Title: PA14_13190 (PIN domain-containing protein) in Pseudomonas aeruginosa

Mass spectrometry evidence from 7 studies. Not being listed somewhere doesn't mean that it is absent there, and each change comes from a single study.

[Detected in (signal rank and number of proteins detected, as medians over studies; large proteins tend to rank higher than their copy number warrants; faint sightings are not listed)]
  cultured cells	#710 of 2600 (6 studies, 560 to 1100)

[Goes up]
  6 h vs 1 h of growth — Pseudomonas aeruginosa PA14 liquid cultures — 2.1x (n=4)
  10 h vs 1 h of growth — Pseudomonas aeruginosa PA14 liquid cultures — 2x (n=4)

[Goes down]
  nutrient-replete growth vs 48 h nitrogen starvation — Pseudomonas aeruginosa UCBPP-PA14 cells in MOPS minimal medium — 4.6x (n=4)